**LMAN1, L-type lectin-like domain-containing protein in Cavia porcellus**

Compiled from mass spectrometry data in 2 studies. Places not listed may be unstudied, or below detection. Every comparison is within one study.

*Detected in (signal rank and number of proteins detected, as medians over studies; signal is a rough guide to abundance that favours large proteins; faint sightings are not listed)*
sclera: no. 290 of 6100 (1 study)
choroid: no. 430 of 6700 (1 study)
retina: no. 580 of 6600 (1 study)
cochlea: no. 500 of 1300 (1 study)